# Neurospora crassa ppt-1 – Serine/threonine-protein phosphatase

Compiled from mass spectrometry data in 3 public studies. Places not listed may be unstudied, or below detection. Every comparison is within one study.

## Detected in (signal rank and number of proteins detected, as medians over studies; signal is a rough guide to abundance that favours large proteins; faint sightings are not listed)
  conidia; rank 970 of 3600 (1 study)
  cultured cells; rank 1300 of 3200 (2 studies)
  mycelium; rank 1900 of 3600 (1 study)